**IGSF1 Immunoglobulin superfamily member 1, Homo sapiens**

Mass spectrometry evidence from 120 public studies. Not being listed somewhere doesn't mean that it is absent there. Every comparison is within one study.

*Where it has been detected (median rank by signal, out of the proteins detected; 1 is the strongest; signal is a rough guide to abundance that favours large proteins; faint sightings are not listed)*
- induced hepatocytes — #310 of 5900 (1 study)
- hepatic progenitor cells — #250 of 3400 (1 study)
- amniotic fluid — #280 of 1700 (2 studies, 160 to 390)
- craniopharyngioma — #700 of 3600 (1 study)
- C3A cells — #690 of 3400 (1 study)
- HepAD38 cells — #1300 of 4400 (1 study)
- HepG2 cells — #1600 of 7000 (16 studies, middle half 1100 to 2700)
- hepatocyte-like cells — #1100 of 3300 (1 study)
- lymph node — #920 of 2000 (1 study)
- cerebrospinal fluid — #840 of 1600 (3 studies, 670 to 1100)
- thyroid — #960 of 1900 (1 study)
- thyroid gland — #1500 of 4100 (2 studies, 1400 to 1500)
- olfactory bulb — #1300 of 3300 (1 study)
- brainstem — #1600 of 4000 (1 study)
- Huh7 cells — #2200 of 7900 (6 studies, 1100 to 3400)
- iPSC-derived cortical neurons — #1700 of 4600 (1 study)
- substantia nigra — #1800 of 5000 (2 studies, 1100 to 2600)
- Huh7 cells (Homo sapiens with SARS coronavirus) — #2100 of 6500 (1 study)
- kidney organoids — #1800 of 3500 (1 study)
- OCI-AML2 cells — #2200 of 5200 (2 studies, 1700 to 2700)
- dentate gyrus — #2200 of 4900 (1 study)
- Huh7 cells (Homo sapiens with Severe acute respiratory syndrome coronavirus 2) — #2900 of 7600 (1 study)
- medulla oblongata — #1800 of 2900 (1 study)
- Huh7 cells (Homo sapiens with MERS coronavirus) — #2800 of 6900 (1 study)
- white matter — #2800 of 6900 (1 study)
- MCF7 cells — #2200 of 4000 (9 studies, middle half 2100 to 2800)
- brainstem organoids — #1900 of 3000 (1 study)
- lentoid bodies — #3200 of 8700 (1 study)
- cerebral cortex — #2700 of 6100 (2 studies, 2600 to 2800)
- intracellular in epithelial cells (Pseudomonas aeruginosa with Homo sapiens) — #2300 of 4200 (1 study)
- CA1 region of hippocampus — #2600 of 5300 (1 study)
- temporal artery — #2400 of 4200 (1 study)
- cerebral organoids — #3000 of 5700 (2 studies, 2600 to 3300)
- iPSC-derived cardiomyocyte differentiation culture — #2600 of 4400 (1 study)
- hippocampus — #2700 of 4700 (2 studies, 2600 to 2800)
- stem cell-derived cerebral organoids — #3000 of 5600 (1 study)
- hippocampal graft (Homo sapiens with Mus musculus) — #3600 of 7600 (1 study)
- cerebellum — #2600 of 3700 (1 study)
- brain — #3200 of 5700 (2 studies, 2400 to 4000)
- induced pluripotent stem cells — #3800 of 7500 (10 studies, middle half 3100 to 4100)
- embryonic stem cells — #3700 of 6900 (5 studies, 1600 to 5000)
- perirhinal cortex — #3100 of 4900 (1 study)
- embryoid bodies — #4400 of 9500 (1 study)
- prefrontal cortex — #4200 of 8500 (1 study)
- brain organoids (Homo sapiens with Oropouche virus) — #3300 of 5200 (1 study)
- right atrium — #3400 of 5200 (2 studies, 3100 to 3600)
- germinal vesicle oocytes — #3800 of 6000 (1 study)
- pancreatic islets — #4300 of 6900 (1 study)
- blastocyst — #3900 of 5800 (1 study)
- 293T cells — #4600 of 7600 (1 study)
- 293T cells (Homo sapiens with Severe acute respiratory syndrome coronavirus 2) — #4600 of 7600 (1 study)
- 2-cell embryo — #4200 of 6100 (1 study)
- U2OS cells — #5000 of 8700 (1 study)
- HEK293 cells — #5700 of 11000 (1 study)
- SH-SY5Y cells — #5200 of 8200 (2 studies, 4500 to 5900)
- foreskin fibroblasts — #5500 of 9000 (1 study)
- KYSE-270 cells — #5600 of 8300 (1 study)
- COR-L24 cells — #5800 of 8500 (1 study)
- iPSC-derived cardiomyocytes — #6600 of 11000 (1 study)

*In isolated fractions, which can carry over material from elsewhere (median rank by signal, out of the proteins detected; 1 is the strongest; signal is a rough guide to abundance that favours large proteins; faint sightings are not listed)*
- amniotic fluid, extracellular vesicles — #120 of 3400 (3 studies, 18 to 240)
- amniotic epithelial cells, culture medium — #230 of 890 (1 study)
- amniotic mesenchymal stem cells, culture medium — #270 of 970 (1 study)
- HPDE cells, culture medium — #410 of 2000 (1 study)
- Man-13 embryonic stem cells, culture medium — #520 of 2300 (1 study)
- SH-SY5Y cells, cell surface — #550 of 2300 (1 study)
- MCF-7 cells, extracellular vesicles — #520 of 2000 (1 study)
- COLO 205 cells, culture medium — #580 of 2200 (1 study)
- spinal cord, synaptoneurosomes — #1200 of 5500 (1 study)
- virions (Zaire ebolavirus with Homo sapiens) — #970 of 3300 (1 study)

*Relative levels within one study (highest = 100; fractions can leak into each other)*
- MCF7 cells 100, HCC70 cells 23, HCC1187 cells 16, SK-BR-3 cells 11, down to BT-549 cells 8
- MCF7 cells 100, CAL-51 cells 27, HCC1419 cells 24, BT-20 cells 23, down to SUM149PT cells 14
- HCC2157 cells 100, MDA-MB-453 cells 19, HCC1599 cells 18, BT-549 cells 18, down to MDA-MB-231 cells 16
- embryonic stem cells 100, embryoid bodies 64, foreskin fibroblasts 49
- OCI-AML2 cells 100, OCI-AML5 cells 19, KG-1 cells 14
- HepG2 cells 100, Huh7 cells 82, HuH-6 cells 17, HuH-1 cells 6, down to SNU-387 cells 1
- HepG2 cells 100, Huh7 cells 82, Huh-6 cells 17, HuH-1 cells 6, down to SNU-387 cells 1

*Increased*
- development group (neonates and infants) vs children and adults [brain microvessels isolated from post-mortem human cortex]: 2.8× (n=10)
- induced hepatocytes vs iPSCs, both control [induced hepatocytes differentiated from human iPSCs in culture vs human induced pluripotent stem cells]: 12× (n=5)
- iPSC 201B7 vs parental dermal fibroblasts [human induced pluripotent stem cells 201B7 vs human dermal fibroblasts HDF1388 in culture]: quantified only in iPSC (n=3)
- day 11 of differentiation vs day 0 iPSCs [human Ff-I01 iPSCs differentiated into hepatocyte-like cells in 2D culture]: 4.3× (n=3)
- day 13 of differentiation vs day 0 iPSCs [human Ff-I01 iPSCs differentiated into hepatocyte-like cells in 2D culture]: 20× (n=3)
- day 17 of differentiation vs day 0 iPSCs [human Ff-I01 iPSCs differentiated into hepatocyte-like cells in 2D culture]: 41× (n=2)
- day 21 of differentiation vs day 0 iPSCs [human Ff-I01 iPSCs differentiated into hepatocyte-like cells in 2D culture]: 15× (n=3)
- FGF2 (24 h) vs control [human MCF-7 breast cancer cells]: quantified only in FGF2 24 h (n=3)
- FGF4 (24 h) vs control [human MCF-7 breast cancer cells]: quantified only in FGF4 24 h (n=3)
- FT671 vs DMSO, undifferentiated [human SH-SY5Y neuroblastoma cells]: 6.9× (n=3)
- semantic dementia vs non-demented controls [laser-microdissected grey matter of temporal cortex from human post-mortem brain]: 5.4× (n=22)
- 40 nM bis-HTE-dd-cGAMP for 18 h vs untreated [human THP-1 monocytic cells]: 2.3× (n=4)

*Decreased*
- about 26 weeks vs about 20 weeks of gestation [albumin-depleted amniotic fluid from pregnant women]: 3.6× (n=7)
- about 31-33 weeks vs about 20 weeks of gestation [albumin-depleted amniotic fluid from pregnant women]: 5× (n=7)
- about 31-33 weeks vs about 26 weeks of gestation [albumin-depleted amniotic fluid from pregnant women]: 1.6× (n=7)
- term vs second trimester gestation [extracellular vesicles isolated from human amniotic fluid]: 1100× (n=6)
- triple-negative breast tumor vs matched adjacent non-tumor tissue [surgically resected breast tissue from patients with triple-negative breast cancer]: 11× (n=9)
- day 25 vs day 0 of differentiation [human cerebral organoids derived from stem cells]: 1.9× (n=4)
- day 43 vs day 0 of differentiation [human cerebral organoids derived from stem cells]: 2.7× (n=4)
- day 70 vs day 0 of differentiation [human cerebral organoids derived from stem cells]: 2.6× (n=4)
- day 120 vs day 0 of differentiation [human cerebral organoids derived from stem cells]: 2.8× (n=4)
- cortical organoids (IDMA medium) vs undifferentiated iPSCs [10-week cortical organoids differentiated from human induced pluripotent stem cells vs human induced pluripotent stem cells (UCLiOO017-A-1 line)]: quantified only in iPSC (n=3)
- embryoid bodies vs iPSCs [embryoid bodies differentiated from human hi12 iPSCs vs human hi12 induced pluripotent stem cells]: 2.1× (n=3)
- embryoid body differentiation vs undifferentiated stem cells [embryoid bodies differentiated from human H9 embryonic stem cells vs human H9 embryonic stem cells]: 1.6× (n=3)
- embryoid body differentiation vs undifferentiated stem cells [embryoid bodies differentiated from human HS980 embryonic stem cells vs human HS980 embryonic stem cells]: 2× (n=3)
- HNF4A DNA-binding domain deletion vs wild type, at day 9 [hepatic progenitor cells (day 9 of differentiation) derived from human embryonic stem cells]: quantified only in Day 9 WT (n=4)
- HNF4A SUMO consensus motif mutant (K365R, D367A) vs wild type, at day 9 [hepatic progenitor cells (day 9 of differentiation) derived from human embryonic stem cells]: 2.9× (n=4)
- HNF4A DNA-binding domain deletion vs wild type, at day 16 [immature hepatocytes (day 16 of differentiation) derived from human embryonic stem cells]: quantified only in Day 16 WT (n=4)
- PRMT6 knockout vs none, both in JMJD5 knockout cells [human HepG2 cells]: 1.9× (n=3)
- MERS-CoV infection (24 h) vs mock [human Huh7 hepatoma cells]: 1.6× (n=3)
- Zika virus infection vs mock, in empty-vector control cells [human Huh7.5 hepatoma cells transduced with lentivirus]: 1.8× (n=4)
- dengue virus 2 infection vs mock, in empty-vector control cells [human Huh7.5 hepatoma cells transduced with lentivirus]: 2.1× (n=5)
- Ngn2-induced neurons (18 days) vs hiPSCs [human hiPSC-derived Ngn2-induced neurons vs human hiPSCs]: 12× (n=2)
- day 1 vs day 0 of neuronal differentiation [H9 human embryonic stem cells differentiating into induced neurons by NGN2 induction]: 1.3× (n=2)
- day 2 vs day 0 of neuronal differentiation [H9 human embryonic stem cells differentiating into induced neurons by NGN2 induction]: 1.5× (n=2)
- day 4 vs day 0 of neuronal differentiation [H9 human embryonic stem cells differentiating into induced neurons by NGN2 induction]: 4.7× (n=2)
- day 6 vs day 0 of neuronal differentiation [H9 human embryonic stem cells differentiating into induced neurons by NGN2 induction]: 11× (n=2); this study has 3 more such comparisons
- day 7 of neuronal induction vs undifferentiated iPSCs [human iPSC-derived cells carrying doxycycline-inducible NGN2, cultured feeder-free]: 2.3× (n=3)
- day 14 of neuronal induction vs undifferentiated iPSCs [human iPSC-derived cells carrying doxycycline-inducible NGN2, cultured feeder-free]: 3× (n=3)
- day 60 vs day 5 of maturation, cTnC D65A mutant [human iPSC-derived cardiomyocytes]: quantified only in D65A day 5 (n=3)
- iPSC-derived endothelial cells (day 21) vs undifferentiated iPSCs [human iPSC-derived endothelial cells vs human induced pluripotent stem cells]: quantified only in iPSC (n=3)
- day 3 of neuronal differentiation vs undifferentiated iPSCs [human KOLF2.1J iPSCs differentiated into neurons in culture]: 9.7× (n=5)
- day 7 of neuronal differentiation vs undifferentiated iPSCs [human KOLF2.1J iPSCs differentiated into neurons in culture]: quantified only in day 0 (n=5)
- day 10 of neuronal differentiation vs undifferentiated iPSCs [human KOLF2.1J iPSCs differentiated into neurons in culture]: quantified only in day 0 (n=5)
- day 14 of neuronal differentiation vs undifferentiated iPSCs [human KOLF2.1J iPSCs differentiated into neurons in culture]: quantified only in day 0 (n=5); this study has 2 more such comparisons
- day 4 of differentiation vs day 0 iPSCs [human Ff-I01 iPSCs differentiated into hepatocyte-like cells in 2D culture]: 1.5× (n=2)
- day 7 of differentiation vs day 0 iPSCs [human Ff-I01 iPSCs differentiated into hepatocyte-like cells in 2D culture]: 2× (n=3)
- day 9 of differentiation vs day 0 iPSCs [human Ff-I01 iPSCs differentiated into hepatocyte-like cells in 2D culture]: 1.6× (n=3)
- erdafitinib-resistant vs parental [human JMSU1 bladder cancer cells]: 1.6× (n=3)
- miR-200c knockout vs wild type, both treated with 5 µM doxorubicin for 6 h [human MCF7 breast cancer cells]: 1.7× (n=3)
- differentiated vs undifferentiated, wild type [human SH-SY5Y neuroblastoma cells]: 3.3× (n=3)
- 4 days vs 0 min of differentiation [human pluripotent stem cells differentiating into cerebral organoids]: 1.8× (n=4)
- 8 days vs 0 min of differentiation [human pluripotent stem cells differentiating into cerebral organoids]: 2.3× (n=4)
- 2% DMSO vs N2B27 medium without DMSO [human naive pluripotent stem cells differentiated in 2D culture toward trophectoderm]: 2.5×

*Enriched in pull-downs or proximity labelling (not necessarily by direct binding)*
- anti-PD-L1 proximity biotinylation pull-down vs IgG1 isotype control [streptavidin pull-downs of surface proximity-biotinylated proteins from human BLM melanoma cells]: quantified only in anti-PD-L1 (n=3)
- 10 uM Rabazi probe vs 10 uM rabeprazole without azide [probe-labelling pull-downs from human HEK293 MSR cells]: 4.4× (n=3)

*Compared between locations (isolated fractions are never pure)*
- isolated cerebral vessels vs bulk cortical tissue [cortical brain tissue of healthy adult humans]: 3.6× lower (n=4)
- cultured fibroblasts vs cultured keratinocytes [Homo sapiens]: 10× lower (n=5)
- foreskin fibroblasts vs H9 embryonic stem cells [Homo sapiens]: 2× lower (n=3)
- HepG2 cells vs PH5CH hepatocytes [Homo sapiens]: 48× higher (n=3)
- MCF-7 vs HEK293 cells [Homo sapiens]: 32× higher (n=3)

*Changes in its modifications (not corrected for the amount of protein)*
- S1294 phosphorylation (Q8N6C5): 8 days vs 0 min of differentiation [human pluripotent stem cells differentiating into cerebral organoids]: 3.1× lower (n=4)
- S1325 phosphorylation (Q8N6C5): 10% serum (10 min) vs untreated [human HepG2 cells]: 24× higher (n=4)
- T629 and/or T634 phosphorylation (Q8N6C5): FGF4 (1 h) vs untreated [human MCF-7 breast cancer cells]: 3.2× higher (n=3)